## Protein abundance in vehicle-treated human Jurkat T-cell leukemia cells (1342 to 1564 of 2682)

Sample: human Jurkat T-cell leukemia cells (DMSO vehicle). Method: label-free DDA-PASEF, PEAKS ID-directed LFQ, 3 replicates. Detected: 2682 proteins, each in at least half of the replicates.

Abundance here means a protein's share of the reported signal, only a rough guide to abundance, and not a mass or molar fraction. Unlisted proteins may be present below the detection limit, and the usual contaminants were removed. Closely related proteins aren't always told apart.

rank	gene name	name	abundance (ppm)	seen in
1342	PMPCB	Mitochondrial-processing peptidase subunit beta	60	3/3
1343	ARHGAP45	Rho GTPase-activating protein 45	60	3/3
1344	GNG5	Guanine nucleotide-binding protein G(I)/G(S)/G(O) subunit gamma-5	60	3/3
1345	SMCHD1	Structural maintenance of chromosomes flexible hinge domain-containing protein 1	60	3/3
1346	KIF3A	Kinesin-like protein KIF3A	60	3/3
1347	MRE11	Double-strand break repair protein MRE11	60	3/3
1348	STAU1	Double-stranded RNA-binding protein Staufen homolog 1	60	3/3
1349	MAZ	Myc-associated zinc finger protein	60	3/3
1350	DCTN4	Dynactin subunit 4	59	3/3
1351	ARHGEF7	Rho guanine nucleotide exchange factor 7	59	3/3
1352	SWAP70	Switch-associated protein 70	59	3/3
1353	VASP	Vasodilator-stimulated phosphoprotein	59	3/3
1354	NDUFA2	NADH dehydrogenase [ubiquinone] 1 alpha subcomplex subunit 2	59	3/3
1355	SAR1A	Small COPII coat GTPase SAR1A	59	3/3
1356	SMARCC2	SWI/SNF complex subunit SMARCC2	59	3/3
1357	CZIB	CXXC motif containing zinc binding protein	59	3/3
1358	MDN1	Midasin	59	3/3
1359	GINS2	DNA replication complex GINS protein PSF2	59	3/3
1360	PLCG1	1-phosphatidylinositol 4,5-bisphosphate phosphodiesterase gamma-1	58	3/3
1361	CIAPIN1	Anamorsin	58	3/3
1362	EIF2S1	Eukaryotic translation initiation factor 2 subunit 1	58	3/3
1363	CTSA	Lysosomal protective protein	58	3/3
1364	STIM1	Stromal interaction molecule 1	58	3/3
1365	SUMO1	Small ubiquitin-related modifier 1	58	3/3
1366	PPIL1	Peptidyl-prolyl cis-trans isomerase-like 1	58	3/3
1367	SP100	Nuclear autoantigen Sp-100	58	3/3
1368	SART3	Spliceosome associated factor 3, U4/U6 recycling protein	58	3/3
1369	ATXN10	Ataxin-10	58	3/3
1370	PPP1R8	Nuclear inhibitor of protein phosphatase 1	58	3/3
1371	NSA2	Ribosome biogenesis protein NSA2 homolog	58	3/3
1372	EDC4	Enhancer of mRNA-decapping protein 4	58	3/3
1373	NAP1L1	Nucleosome assembly protein 1-like 1	57	2/3
1374	PTPN11	Tyrosine-protein phosphatase non-receptor type 11	57	3/3
1375	ZC3H13	Zinc finger CCCH domain-containing protein 13	57	3/3
1376	CHAF1B	Chromatin assembly factor 1 subunit B	57	3/3
1377	YLPM1	YLP motif-containing protein 1	57	3/3
1378	EXOSC2	Exosome complex component RRP4	57	3/3
1379	MRTO4	mRNA turnover protein 4 homolog	57	3/3
1380	IKBKG	NF-kappa-B essential modulator	57	3/3
1381	UFM1	Ubiquitin-fold modifier 1	57	3/3
1382	NCAPG	Condensin complex subunit 3	57	3/3
1383	ZC3H18	Zinc finger CCCH domain-containing protein 18	57	3/3
1384	ATAD3A	ATPase family AAA domain-containing protein 3A	57	3/3
1385	ZC3HAV1L	Zinc finger CCCH-type antiviral protein 1-like	56	3/3
1386	RFC5	Replication factor C subunit 5	56	3/3
1387	FN3KRP	Ketosamine-3-kinase	56	3/3
1388	SAP30	Histone deacetylase complex subunit SAP30	56	3/3
1389	BACC1	BPTF-associated chromatin complex component 1	56	3/3
1390	UCK2	Uridine-cytidine kinase 2	56	3/3
1391	OSTF1	Osteoclast-stimulating factor 1	56	3/3
1392	CASP6	Caspase-6	55	3/3
1393	KDM3B	Lysine-specific demethylase 3B	55	3/3
1394	WASF2	Actin-binding protein WASF2	55	3/3
1395	CSNK1A1	Casein kinase I isoform alpha	55	3/3
1396	ACAA2	3-ketoacyl-CoA thiolase, mitochondrial	55	3/3
1397	HDHD2	Haloacid dehalogenase-like hydrolase domain-containing protein 2	55	3/3
1398	DYNLL2	Dynein light chain 2, cytoplasmic	55	3/3
1399	H1-0	Histone H1.0	55	3/3
1400	CDK2AP1	Cyclin-dependent kinase 2-associated protein 1	55	3/3
1401	PGAM5	Serine/threonine-protein phosphatase PGAM5, mitochondrial	54	3/3
1402	KPNA4	Importin subunit alpha-3	54	3/3
1403	NFYC	Nuclear transcription factor Y subunit gamma	54	3/3
1404	BZW1	eIF5-mimic protein 2	54	3/3
1405	DECR1	2,4-dienoyl-CoA reductase [(3E)-enoyl-CoA-producing], mitochondrial	54	3/3
1406	GRIPAP1	GRIP1-associated protein 1	54	3/3
1407	APBB1IP	Amyloid beta A4 precursor protein-binding family B member 1-interacting protein	53	3/3
1408	PHF3	PHD finger protein 3	53	3/3
1409	MOV10	Helicase MOV-10	53	3/3
1410	PMS2	Mismatch repair endonuclease PMS2	53	3/3
1411	HAUS8	HAUS augmin-like complex subunit 8	53	3/3
1412	ORC2	Origin recognition complex subunit 2	53	3/3
1413	STAM	Signal transducing adapter molecule 1	53	3/3
1414	FAF1	FAS-associated factor 1	52	3/3
1415	LSM14A	Protein LSM14 homolog A	52	3/3
1416	FRG1	Protein FRG1	52	3/3
1417	PSMD4	26S proteasome non-ATPase regulatory subunit 4	52	3/3
1418	PRMT1	Protein arginine N-methyltransferase 1	52	3/3
1419	CUL2	Cullin-2	52	3/3
1420	CIAO1	Probable cytosolic iron-sulfur protein assembly protein CIAO1	52	3/3
1421	AAMP	Angio-associated migratory cell protein	52	3/3
1422	CRLF3	Cytokine receptor-like factor 3	52	3/3
1423	PACSIN2	Protein kinase C and casein kinase substrate in neurons protein 2	52	3/3
1424	PPIG	Peptidyl-prolyl cis-trans isomerase G	52	3/3
1425	XRCC1	DNA repair protein XRCC1	51	3/3
1426	PYGB	Glycogen phosphorylase, brain form	51	3/3
1427	CUL1	Cullin-1	51	3/3
1428	ATOX1	Copper transport protein ATOX1	51	3/3
1429	ORC6	Origin recognition complex subunit 6	51	3/3
1430	METTL5	rRNA N(6)-adenosine-methyltransferase METTL5	51	3/3
1431	CCNT1	Cyclin-T1	50	3/3
1432	VPS28	Vacuolar protein sorting-associated protein 28 homolog	50	3/3
1433	YBX1	Y-box-binding protein 1	50	3/3
1434	NUTF2	Nuclear transport factor 2	50	2/3
1435	TIPIN	TIMELESS-interacting protein	50	3/3
1436	WRNIP1	ATPase WRNIP1	50	3/3
1437	BRIX1	Ribosome biogenesis protein BRX1 homolog	50	3/3
1438	PTPN1	Tyrosine-protein phosphatase non-receptor type 1	50	3/3
1439	KPNA3	Importin subunit alpha-4	50	3/3
1440	NUBP2	Cytosolic Fe-S cluster assembly factor NUBP2	50	3/3
1441	UBE2O	(E3-independent) E2 ubiquitin-conjugating enzyme	50	3/3
1442	RAB18	Ras-related protein Rab-18	50	3/3
1443	NUP62	Nuclear pore glycoprotein p62	49	3/3
1444	CEBPZ	CCAAT/enhancer-binding protein zeta	49	3/3
1445	HSPA4L	Heat shock 70 kDa protein 4L	49	3/3
1446	MIS18A	Protein Mis18-alpha	49	3/3
1447	PDE12	2',5'-phosphodiesterase 12	49	3/3
1448	COPB1	Coatomer subunit beta	49	3/3
1449	ESF1	ESF1 homolog	49	3/3
1450	UBR4	E3 ubiquitin-protein ligase UBR4	49	3/3
1451	DDX42	ATP-dependent RNA helicase DDX42	49	3/3
1452	RPRD2	Regulation of nuclear pre-mRNA domain-containing protein 2	49	3/3
1453	CSNK2A2	Casein kinase II subunit alpha'	49	3/3
1454	PDAP1	28 kDa heat- and acid-stable phosphoprotein	49	3/3
1455	TRMT6	tRNA (adenine(58)-N(1))-methyltransferase non-catalytic subunit TRM6	49	3/3
1456	ZRANB2	Zinc finger Ran-binding domain-containing protein 2	49	3/3
1457	PIN4	Peptidyl-prolyl cis-trans isomerase NIMA-interacting 4	49	3/3
1458	PUM3	Pumilio homolog 3	48	3/3
1459	HDGFL2	Hepatoma-derived growth factor-related protein 2	48	3/3
1460	XPO5	Exportin-5	48	3/3
1461	ZWINT	Outer kinetochore KNL1 complex subunit ZWINT	48	3/3
1462	KNSTRN	Small kinetochore-associated protein	48	3/3
1463	CLINT1	Clathrin interactor 1	48	3/3
1464	EPS15L1	Epidermal growth factor receptor substrate 15-like 1	48	3/3
1465	SUPT6H	Transcription elongation factor SPT6	48	3/3
1466	DDX52	Probable ATP-dependent RNA helicase DDX52	48	3/3
1467	LLPH	Protein LLP homolog	48	3/3
1468	FKBP8	Peptidyl-prolyl cis-trans isomerase FKBP8	48	3/3
1469	PTPRC	Receptor-type tyrosine-protein phosphatase C	48	3/3
1470	CDC27	Cell division cycle protein 27 homolog	48	3/3
1471	TYMS	Thymidylate synthase	48	3/3
1472	CPT2	Carnitine O-palmitoyltransferase 2, mitochondrial	47	3/3
1473	DDX27	Probable ATP-dependent RNA helicase DDX27	47	3/3
1474	METAP2	Methionine aminopeptidase 2	47	3/3
1475	HNRNPLL	Heterogeneous nuclear ribonucleoprotein L-like	47	3/3
1476	DDA1	DET1- and DDB1-associated protein 1	47	3/3
1477	SBDS	Ribosome maturation protein SBDS	47	3/3
1478	UGGT1	UDP-glucose:glycoprotein glucosyltransferase 1	47	3/3
1479	TIPRL	TIP41-like protein	46	3/3
1480	CENPF	Centromere protein F	46	3/3
1481	RAB10	Ras-related protein Rab-10	46	3/3
1482	YEATS4	YEATS domain-containing protein 4	46	3/3
1483	UBLCP1	Ubiquitin-like domain-containing CTD phosphatase 1	46	3/3
1484	UCHL3	Ubiquitin carboxyl-terminal hydrolase isozyme L3	46	3/3
1485	DCK	Deoxycytidine kinase	46	2/3
1486	OCIAD2	OCIA domain-containing protein 2	46	3/3
1487	MAP4K4	Mitogen-activated protein kinase kinase kinase kinase 4	45	3/3
1488	OARD1	ADP-ribose glycohydrolase OARD1	45	3/3
1489	SYAP1	Synapse-associated protein 1	45	3/3
1490	VPS33B	Vacuolar protein sorting-associated protein 33B	45	3/3
1491	DCTN5	Dynactin subunit 5	45	3/3
1492	ARHGAP17	Rho GTPase-activating protein 17	45	3/3
1493	AP3S1	AP-3 complex subunit sigma-1	45	3/3
1494	GATAD2A	Transcriptional repressor p66-alpha	45	3/3
1495	AP2M1	AP-2 complex subunit mu	45	3/3
1496	NDUFB1	NADH dehydrogenase [ubiquinone] 1 beta subcomplex subunit 1	44	3/3
1497	RFC1	Replication factor C subunit 1	44	3/3
1498	FHL1	Four and a half LIM domains protein 1	44	3/3
1499	SEPHS1	Selenide, water dikinase 1	44	3/3
1500	MBNL3	Muscleblind-like protein 3	44	3/3
1501	RNF213	E3 ubiquitin-protein ligase RNF213	44	3/3
1502	GINS3	DNA replication complex GINS protein PSF3	44	3/3
1503	DFFA	DNA fragmentation factor subunit alpha	44	3/3
1504	HACD3	Very-long-chain (3R)-3-hydroxyacyl-CoA dehydratase 3	44	3/3
1505	SMARCD1	SWI/SNF-related matrix-associated actin-dependent regulator of chromatin subfamily D member 1	44	3/3
1506	RRP1	Ribosomal RNA processing protein 1 homolog A	44	3/3
1507	CEP43	Centrosomal protein 43	44	3/3
1508	SP4	Transcription factor Sp4	44	3/3
1509	FIP1L1	Pre-mRNA 3'-end-processing factor FIP1	44	3/3
1510	CNOT1	CCR4-NOT transcription complex subunit 1	44	3/3
1511	HAUS3	HAUS augmin-like complex subunit 3	43	3/3
1512	RAP1B	Ras-related protein Rap-1b	43	3/3
1513	AARS2	Alanine--tRNA ligase, mitochondrial	43	3/3
1514	NIPSNAP2	Protein NipSnap homolog 2	43	3/3
1515	HBS1L	HBS1-like protein	43	3/3
1516	CPOX	Oxygen-dependent coproporphyrinogen-III oxidase, mitochondrial	43	3/3
1517	STAT1	Signal transducer and activator of transcription 1-alpha/beta	43	3/3
1518	MRPS23	Small ribosomal subunit protein mS23	43	3/3
1519	DIDO1	Death-inducer obliterator 1	43	3/3
1520	PSMF1	Proteasome inhibitor PI31 subunit	43	3/3
1521	AGPS	Alkyldihydroxyacetonephosphate synthase, peroxisomal	43	3/3
1522	EIF3K	Eukaryotic translation initiation factor 3 subunit K	43	3/3
1523	KIF2C	Kinesin-like protein KIF2C	43	3/3
1524	MRPL54	Large ribosomal subunit protein mL54	43	3/3
1525	TDP2	Tyrosyl-DNA phosphodiesterase 2	43	3/3
1526	SMARCB1	SWI/SNF-related matrix-associated actin-dependent regulator of chromatin subfamily B member 1	42	3/3
1527	MDC1	Mediator of DNA damage checkpoint protein 1	42	3/3
1528	CHMP2B	Charged multivesicular body protein 2b	42	3/3
1529	SNRPD1	Small nuclear ribonucleoprotein Sm D1	42	3/3
1530	MYO1G	Unconventional myosin-Ig	42	3/3
1531	IMPDH1	Inosine-5'-monophosphate dehydrogenase 1	42	3/3
1532	PHF14	PHD finger protein 14	42	3/3
1533	NUP155	Nuclear pore complex protein Nup155	42	3/3
1534	MAD1L1	Mitotic spindle assembly checkpoint protein MAD1	42	3/3
1535	WASF1	Actin-binding protein WASF1	42	3/3
1536	DNAJB1	DnaJ homolog subfamily B member 1	42	3/3
1537	PRIM1	DNA primase small subunit	42	3/3
1538	HELLS	Lymphoid-specific helicase	42	3/3
1539	CGGBP1	CGG triplet repeat-binding protein 1	42	3/3
1540	QKI	KH domain-containing RNA-binding protein QKI	42	3/3
1541	STXBP2	Syntaxin-binding protein 2	42	3/3
1542	PM20D2	Xaa-Arg dipeptidase	42	3/3
1543	EIF2B1	Translation initiation factor eIF2B subunit alpha	41	3/3
1544	ZNF292	Zinc finger protein 292	41	2/3
1545	BUB3	Mitotic checkpoint protein BUB3	41	3/3
1546	RCSD1	CapZ-interacting protein	41	3/3
1547	ZNF22	Zinc finger protein 22	41	3/3
1548	GNAQ	Guanine nucleotide-binding protein G(q) subunit alpha	41	3/3
1549	CASP2	Caspase-2	41	3/3
1550	PPP1R12A	Protein phosphatase 1 regulatory subunit 12A	41	3/3
1551	CCNB1	G2/mitotic-specific cyclin-B1	41	3/3
1552	XRN2	5'-3' exoribonuclease 2	41	3/3
1553	CUL4B	Cullin-4B	41	3/3
1554	EXOSC4	Exosome complex component RRP41	41	2/3
1555	PITPNA	Phosphatidylinositol transfer protein alpha isoform	41	3/3
1556	PPT1	Palmitoyl-protein thioesterase 1	41	2/3
1557	C12orf57	Protein C10	40	2/3
1558	TERF2IP	Telomeric repeat-binding factor 2-interacting protein 1	40	3/3
1559	CDC42	Cell division control protein 42 homolog	40	3/3
1560	YBX3	Y-box-binding protein 3	40	2/3
1561	MYEF2	Myelin expression factor 2	40	3/3
1562	NCBP1	Nuclear cap-binding protein subunit 1	40	3/3
1563	MRPL46	Large ribosomal subunit protein mL46	40	3/3
1564	ARL1	ADP-ribosylation factor-like protein 1	40	3/3